**LOC101267940, Sialate O-acetylesterase domain-containing protein in Solanum lycopersicum [A0A3Q7EP61]**

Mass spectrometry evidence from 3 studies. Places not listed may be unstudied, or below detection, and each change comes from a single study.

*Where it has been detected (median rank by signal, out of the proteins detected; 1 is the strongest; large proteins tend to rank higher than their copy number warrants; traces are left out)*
leaf: no. 650 of 2100 (1 study)

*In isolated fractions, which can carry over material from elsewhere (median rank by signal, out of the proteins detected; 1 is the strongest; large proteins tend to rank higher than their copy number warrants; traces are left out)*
leaf, apoplast: no. 49 of 520 (1 study)
phloem exudate: no. 310 of 1900 (1 study)